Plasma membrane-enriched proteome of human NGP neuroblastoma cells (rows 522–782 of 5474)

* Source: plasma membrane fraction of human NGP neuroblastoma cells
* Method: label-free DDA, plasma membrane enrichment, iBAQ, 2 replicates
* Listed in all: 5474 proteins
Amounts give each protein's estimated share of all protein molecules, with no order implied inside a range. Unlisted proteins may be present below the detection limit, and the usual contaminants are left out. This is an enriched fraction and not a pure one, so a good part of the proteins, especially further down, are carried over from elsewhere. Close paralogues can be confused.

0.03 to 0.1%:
{"symbol": "ABCC1", "usual_location": "cell membrane and basolateral cell membrane"}
{"symbol": "ADH5", "usual_location": "cytoplasm"}
{"symbol": "ATP5ME", "usual_location": "mitochondrion"}
{"symbol": "ATP5MF", "usual_location": "mitochondrion"}
{"symbol": "ATP8A1", "usual_location": "cytoplasmic vesicle and secretory vesicle"}
{"symbol": "CD200", "usual_location": "cell membrane"}
{"symbol": "CD47", "usual_location": "cell membrane"}
{"symbol": "DCAKD", "usual_location": ""}
{"symbol": "DDX1", "usual_location": "nucleus and cytoplasm"}
{"symbol": "DDX21", "usual_location": "nucleus and nucleolus"}
{"symbol": "DDX3X", "usual_location": "cell membrane and nucleus"}
{"symbol": "EIF3F", "usual_location": "cytoplasm"}
{"symbol": "ELAVL1", "usual_location": "cytoplasm and nucleus"}
{"symbol": "EMC3", "usual_location": "endoplasmic reticulum"}
{"symbol": "EPB41L3", "usual_location": "cytoplasm and cytoskeleton"}
{"symbol": "ERLIN2", "usual_location": "endoplasmic reticulum"}
{"symbol": "ERO1A", "usual_location": "endoplasmic reticulum and Golgi"}
{"symbol": "ERP29", "usual_location": "endoplasmic reticulum and melanosome"}
{"symbol": "ESYT1", "usual_location": "endoplasmic reticulum and cell membrane"}
{"symbol": "FKBP1A", "usual_location": "cytoplasm and cytosol"}
{"symbol": "GDI2", "usual_location": "cytoplasm and membrane"}
{"symbol": "GNA11", "usual_location": "cell membrane and cytoplasm"}
{"symbol": "H1-2", "usual_location": "nucleus and chromosome"}
{"symbol": "HNRNPDL", "usual_location": "nucleus and cytoplasm"}
{"symbol": "HSPH1", "usual_location": "cytoplasm"}
{"symbol": "IMMT", "usual_location": "mitochondrion"}
{"symbol": "KARS1", "usual_location": "cytoplasm and cytosol"}
{"symbol": "LBR", "usual_location": "nucleus and endoplasmic reticulum"}
{"symbol": "LIN7A", "usual_location": "cell membrane and basolateral cell membrane"}
{"symbol": "LMBRD1", "usual_location": "endoplasmic reticulum and lysosome"}
{"symbol": "LRRC57", "usual_location": "membrane"}
{"symbol": "MIF", "usual_location": "secreted and cytoplasm"}
{"symbol": "MSN", "usual_location": "cell membrane and cytoplasm"}
{"symbol": "NARS1", "usual_location": "cytoplasm"}
{"symbol": "NOP58", "usual_location": "nucleus and nucleolus"}
{"symbol": "ORAI1", "usual_location": "cell membrane and basolateral cell membrane"}
{"symbol": "PCYOX1", "usual_location": "lysosome"}
{"symbol": "PFKP", "usual_location": "cytoplasm"}
{"symbol": "PNP", "usual_location": "cytoplasm"}
{"symbol": "PRAF2", "usual_location": "endosome membrane"}
{"symbol": "PSMB1", "usual_location": "cytoplasm and nucleus"}
{"symbol": "PSMC6", "usual_location": "cytoplasm and nucleus"}
{"symbol": "PSMD9", "usual_location": ""}
{"symbol": "RAB2A", "usual_location": "endoplasmic reticulum and melanosome"}
{"symbol": "RTCB", "usual_location": "nucleus and cytoplasm"}
{"symbol": "RUVBL2", "usual_location": "nucleus and nucleoplasm"}
{"symbol": "SCAMP5", "usual_location": "cell membrane and Golgi"}
{"symbol": "SCARB1", "usual_location": "cell membrane and membrane"}
{"symbol": "SERBP1", "usual_location": "cytoplasm and nucleus"}
{"symbol": "SF3A3", "usual_location": "nucleus"}
{"symbol": "SF3B5", "usual_location": "nucleus"}
{"symbol": "SLC25A13", "usual_location": "mitochondrion"}
{"symbol": "SLC7A5", "usual_location": "apical cell membrane and cell membrane"}
{"symbol": "SRM", "usual_location": ""}
{"symbol": "SRSF3", "usual_location": "nucleus and cytoplasm"}
{"symbol": "STMN1", "usual_location": "cytoplasm and cytoskeleton"}
{"symbol": "STOML2", "usual_location": "cell membrane and mitochondrion"}
{"symbol": "TMEM165", "usual_location": "Golgi"}
{"symbol": "TMEM258", "usual_location": "membrane and endoplasmic reticulum"}
{"symbol": "TMEM43", "usual_location": "endoplasmic reticulum and nucleus"}
{"symbol": "TSFM", "usual_location": "mitochondrion"}
{"symbol": "UBA1", "usual_location": "cytoplasm and mitochondrion"}
{"symbol": "UBA52", "usual_location": "cytoplasm and nucleus"}
{"symbol": "UQCRC1", "usual_location": "mitochondrion"}

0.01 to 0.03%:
{"gene": "AARS1", "usual_location": "cytoplasm and nucleus"}
{"gene": "ABCB6", "usual_location": "cell membrane and mitochondrion"}
{"gene": "ABCF1", "usual_location": "cytoplasm and nucleus"}
{"gene": "ABRACL", "usual_location": ""}
{"gene": "ACAT2", "usual_location": "cytoplasm and cytosol"}
{"gene": "ACP1", "usual_location": "cytoplasm"}
{"gene": "ACSL3", "usual_location": "mitochondrion and peroxisome"}
{"gene": "ACTB", "usual_location": "cytoplasm and cytoskeleton"}
{"gene": "ACTR1A", "usual_location": "cytoplasm and cytoskeleton"}
{"gene": "ACTR2", "usual_location": "cytoplasm and cytoskeleton"}
{"gene": "AHSA1", "usual_location": "cytoplasm and cytosol"}
{"gene": "AK2", "usual_location": "mitochondrion"}
{"gene": "AKR1A1", "usual_location": "cytoplasm and cytosol"}
{"gene": "AKR1B1", "usual_location": "cytoplasm"}
{"gene": "ARF1/ARF3", "usual_location": "Golgi and synapse"}
{"gene": "ARL8A", "usual_location": "late endosome membrane and lysosome"}
{"gene": "ARPC4", "usual_location": "cytoplasm and cytoskeleton"}
{"gene": "ATP5F1D", "usual_location": "mitochondrion"}
{"gene": "BCAT1", "usual_location": "cytoplasm"}
{"gene": "BUB3", "usual_location": "nucleus and chromosome"}
{"gene": "C1QBP", "usual_location": "mitochondrion and nucleus"}
{"gene": "CACNA2D1", "usual_location": "membrane and cell membrane"}
{"gene": "CDC42SE2", "usual_location": "cytoplasm and cytoskeleton"}
{"gene": "CDIPT", "usual_location": "endoplasmic reticulum and cell membrane"}
{"gene": "CDK4", "usual_location": "cytoplasm and nucleus"}
{"gene": "CDKN2A/CDKN2B", "usual_location": "cytoplasm and nucleus"}
{"gene": "CEP44", "usual_location": "cytoplasm and cytoskeleton"}
{"gene": "CISD1", "usual_location": "mitochondrion"}
{"gene": "CISD2", "usual_location": "endoplasmic reticulum and mitochondrion"}
{"gene": "CKMT1A", "usual_location": "mitochondrion"}
{"gene": "COPE", "usual_location": "cytoplasm and Golgi"}
{"gene": "CORO1C", "usual_location": "cell membrane and cell projection"}
{"gene": "COX5B", "usual_location": "mitochondrion"}
{"gene": "CS", "usual_location": "mitochondrion"}
{"gene": "CSNK2A1/CSNK2A3", "usual_location": "nucleus"}
{"gene": "CSNK2B", "usual_location": "nucleus"}
{"gene": "CTPS1", "usual_location": "cytoplasm and cytosol"}
{"gene": "CYCS", "usual_location": "mitochondrion"}
{"gene": "CYRIA", "usual_location": "membrane"}
{"gene": "DCTN2", "usual_location": "cytoplasm and cytoskeleton"}
{"gene": "DDAH1", "usual_location": ""}
{"gene": "DHX15", "usual_location": "nucleus and nucleolus"}
{"gene": "DNAJA1", "usual_location": "membrane and cytoplasm"}
{"gene": "DNAJB11", "usual_location": "endoplasmic reticulum"}
{"gene": "DPM1", "usual_location": "endoplasmic reticulum"}
{"gene": "DYNC1I1", "usual_location": "cytoplasm and chromosome"}
{"gene": "DYNC1I2", "usual_location": "cytoplasm and cytoskeleton"}
{"gene": "DYNLT1", "usual_location": "Golgi and cytoplasm"}
{"gene": "EEF1E1", "usual_location": "cytoplasm and cytosol"}
{"gene": "EFTUD2", "usual_location": "nucleus"}
{"gene": "EIF2S2", "usual_location": "cytoplasm and cytosol"}
{"gene": "EIF3I", "usual_location": "cytoplasm"}
{"gene": "EIF3M", "usual_location": "cytoplasm"}
{"gene": "ERP44", "usual_location": "endoplasmic reticulum"}
{"gene": "EWSR1", "usual_location": "nucleus and cytoplasm"}
{"gene": "FAF2", "usual_location": "cytoplasm and lipid droplet"}
{"gene": "FAIM2", "usual_location": "cell membrane and membrane raft"}
{"gene": "FHL1", "usual_location": "cytoplasm and nucleus"}
{"gene": "FIS1", "usual_location": "mitochondrion and peroxisome"}
{"gene": "FKBP11", "usual_location": "membrane"}
{"gene": "FKBP4", "usual_location": "cytoplasm and cytosol"}
{"gene": "FNDC3A", "usual_location": "Golgi"}
{"gene": "FUS", "usual_location": "nucleus"}
{"gene": "GART", "usual_location": ""}
{"gene": "GDI1", "usual_location": "cytoplasm and Golgi"}
{"gene": "GLB1", "usual_location": "lysosome and cytoplasm"}
{"gene": "GLIPR2", "usual_location": "Golgi"}
{"gene": "GNS", "usual_location": "lysosome"}
{"gene": "GPC6", "usual_location": "cell membrane and secreted"}
{"gene": "H2AC18/H2AC20", "usual_location": "nucleus and chromosome"}
{"gene": "HACD2", "usual_location": "endoplasmic reticulum"}
{"gene": "HM13", "usual_location": "endoplasmic reticulum and membrane"}
{"gene": "HNRNPH3", "usual_location": "nucleus"}
{"gene": "HPRT1", "usual_location": "cytoplasm"}
{"gene": "IGF2BP3", "usual_location": "nucleus and cytoplasm"}
{"gene": "IGSF3", "usual_location": "membrane"}
{"gene": "ILVBL", "usual_location": "endoplasmic reticulum"}
{"gene": "INA", "usual_location": ""}
{"gene": "KDELR1", "usual_location": "Golgi and cytoplasmic vesicle"}
{"gene": "KRTCAP2", "usual_location": "endoplasmic reticulum"}
{"gene": "LLPH", "usual_location": "nucleus and nucleolus"}
{"gene": "LMAN2", "usual_location": "endoplasmic reticulum and Golgi"}
{"gene": "LMNB2", "usual_location": "nucleus"}
{"gene": "LSAMP", "usual_location": "cell membrane"}
{"gene": "MAPRE1", "usual_location": "cytoplasm and cytoskeleton"}
{"gene": "MARCKS", "usual_location": "cell membrane and cytoplasm"}
{"gene": "MAT2A", "usual_location": ""}
{"gene": "MATR3", "usual_location": "nucleus"}
{"gene": "MCFD2", "usual_location": "endoplasmic reticulum and Golgi"}
{"gene": "MDH1", "usual_location": "cytoplasm and cytosol"}
{"gene": "MDH2", "usual_location": "mitochondrion"}
{"gene": "MFAP4", "usual_location": "secreted and extracellular space"}
{"gene": "MT-CO2", "usual_location": "mitochondrion"}
{"gene": "MTPN", "usual_location": "cytoplasm and nucleus"}
{"gene": "MYEF2", "usual_location": "nucleus"}
{"gene": "MYL6", "usual_location": ""}
{"gene": "MYL6B", "usual_location": ""}
{"gene": "NAPB", "usual_location": "membrane"}
{"gene": "NFXL1", "usual_location": "membrane"}
{"gene": "NOMO1", "usual_location": "endoplasmic reticulum"}
{"gene": "NPC1", "usual_location": "late endosome membrane and lysosome"}
{"gene": "NUMA1", "usual_location": "nucleus and nucleoplasm"}
{"gene": "PABPC1", "usual_location": "cytoplasm and stress granule"}
{"gene": "PABPN1", "usual_location": "nucleus and cytoplasm"}
{"gene": "PAFAH1B2", "usual_location": "cytoplasm"}
{"gene": "PAFAH1B3", "usual_location": "cytoplasm"}
{"gene": "PDCD6", "usual_location": "endoplasmic reticulum and cytoplasmic vesicle"}
{"gene": "PFDN6", "usual_location": ""}
{"gene": "PIP4P2", "usual_location": "late endosome membrane and lysosome"}
{"gene": "PRCP", "usual_location": "lysosome"}
{"gene": "PRDX3", "usual_location": "mitochondrion and cytoplasm"}
{"gene": "PRDX5", "usual_location": "mitochondrion and cytoplasm"}
{"gene": "PRKACA", "usual_location": "cytoplasm and cell membrane"}
{"gene": "PRPH", "usual_location": "cytoplasm and cytoskeleton"}
{"gene": "PRPS1", "usual_location": ""}
{"gene": "PSMA1", "usual_location": "cytoplasm and nucleus"}
{"gene": "PSMC1", "usual_location": "cytoplasm and nucleus"}
{"gene": "PSMC4", "usual_location": "cytoplasm and nucleus"}
{"gene": "PSMC5", "usual_location": "cytoplasm and nucleus"}
{"gene": "PSMD11", "usual_location": "nucleus and cytoplasm"}
{"gene": "PSMD2", "usual_location": ""}
{"gene": "PSMD4", "usual_location": ""}
{"gene": "PSMD7", "usual_location": ""}
{"gene": "PSME3", "usual_location": "nucleus and cytoplasm"}
{"gene": "PSPC1", "usual_location": "nucleus and nucleolus"}
{"gene": "PTPN1", "usual_location": "endoplasmic reticulum"}
{"gene": "RAB21", "usual_location": "endoplasmic reticulum and Golgi"}
{"gene": "RAB3A", "usual_location": "cytoplasm and cytosol"}
{"gene": "RAB5B", "usual_location": "cell membrane and early endosome membrane"}
{"gene": "RAP2C", "usual_location": "cytoplasm and recycling endosome membrane"}
{"gene": "RBMX", "usual_location": "nucleus"}
{"gene": "RCC2", "usual_location": "nucleus and nucleolus"}
{"gene": "RHOG", "usual_location": "cell membrane"}
{"gene": "RSL1D1", "usual_location": "nucleus and nucleolus"}
{"gene": "SACM1L", "usual_location": "endoplasmic reticulum and Golgi"}
{"gene": "SAR1A", "usual_location": "endoplasmic reticulum and Golgi"}
{"gene": "SARS1", "usual_location": "cytoplasm and nucleus"}
{"gene": "SCRIB", "usual_location": "cell membrane and cell junction"}
{"gene": "SDCBP", "usual_location": "cell junction and focal adhesion"}
{"gene": "SDHA", "usual_location": "mitochondrion"}
{"gene": "SEC11A", "usual_location": "endoplasmic reticulum"}
{"gene": "SEC61G", "usual_location": "endoplasmic reticulum"}
{"gene": "SEPTIN7", "usual_location": "cytoplasm and chromosome"}
{"gene": "SERINC1", "usual_location": "endoplasmic reticulum"}
{"gene": "SF3B1", "usual_location": "nucleus"}
{"gene": "SF3B3", "usual_location": "nucleus"}
{"gene": "SF3B6", "usual_location": "nucleus"}
{"gene": "SFXN1", "usual_location": "mitochondrion"}
{"gene": "SHMT2", "usual_location": "mitochondrion and cytoplasm"}
{"gene": "SLC25A5", "usual_location": "mitochondrion and membrane"}
{"gene": "SLC35F6", "usual_location": "mitochondrion and lysosome"}
{"gene": "SLC38A2", "usual_location": "cell membrane"}
{"gene": "SLC7A1", "usual_location": "cell membrane"}
{"gene": "SNAPIN", "usual_location": "membrane and cytoplasm"}
{"gene": "SNRNP70", "usual_location": "nucleus and nucleoplasm"}
{"gene": "SNRPD1", "usual_location": "cytoplasm and cytosol"}
{"gene": "SRPRB", "usual_location": "endoplasmic reticulum"}
{"gene": "SRSF1", "usual_location": "cytoplasm and nucleus"}
{"gene": "SRSF4", "usual_location": "nucleus"}
{"gene": "SSB", "usual_location": "nucleus"}
{"gene": "STARD3NL", "usual_location": "late endosome membrane"}
{"gene": "STT3A", "usual_location": "endoplasmic reticulum"}
{"gene": "STX10", "usual_location": "Golgi"}
{"gene": "STX16", "usual_location": "Golgi and cytoplasm"}
{"gene": "STX6", "usual_location": "Golgi and recycling endosome membrane"}
{"gene": "SVIP", "usual_location": "membrane and smooth endoplasmic reticulum membrane"}
{"gene": "TAGLN3", "usual_location": ""}
{"gene": "TARS1", "usual_location": "cytoplasm"}
{"gene": "TECR", "usual_location": "endoplasmic reticulum"}
{"gene": "TM9SF4", "usual_location": "membrane and Golgi"}
{"gene": "TMED4", "usual_location": "endoplasmic reticulum"}
{"gene": "TMEM109", "usual_location": "nucleus and endoplasmic reticulum"}
{"gene": "TMEM167A", "usual_location": "Golgi"}
{"gene": "TMPO", "usual_location": "nucleus and chromosome"}
{"gene": "TMX1", "usual_location": "endoplasmic reticulum and mitochondrion"}
{"gene": "TPD52", "usual_location": ""}
{"gene": "TPM4", "usual_location": "cytoplasm and cytoskeleton"}
{"gene": "TPT1", "usual_location": "cytoplasm"}
{"gene": "TSN", "usual_location": "cytoplasm and nucleus"}
{"gene": "TSPAN31", "usual_location": "membrane"}
{"gene": "TSPAN7", "usual_location": "membrane"}
{"gene": "TUBA1A", "usual_location": "cytoplasm and cytoskeleton"}
{"gene": "TUBB6", "usual_location": "cytoplasm and cytoskeleton"}
{"gene": "U2AF1", "usual_location": "nucleus"}
{"gene": "UBE2G2", "usual_location": "endoplasmic reticulum and lipid droplet"}
{"gene": "UBE2L3/UBE2L5", "usual_location": "nucleus and cytoplasm"}
{"gene": "UBE2N", "usual_location": "nucleus and cytoplasm"}
{"gene": "UBQLN1", "usual_location": "cytoplasm and nucleus"}
{"gene": "UFL1", "usual_location": "endoplasmic reticulum and cytoplasm"}
{"gene": "UFM1", "usual_location": "nucleus and cytoplasm"}
{"gene": "UFSP2", "usual_location": "endoplasmic reticulum and cytoplasm"}
{"gene": "UQCR10", "usual_location": "mitochondrion"}
{"gene": "VARS1", "usual_location": ""}
{"gene": "VAT1", "usual_location": "cytoplasm and mitochondrion"}
{"gene": "VGF", "usual_location": "secreted and cytoplasmic vesicle"}
{"gene": "VKORC1L1", "usual_location": "endoplasmic reticulum"}
{"gene": "YWHAH", "usual_location": ""}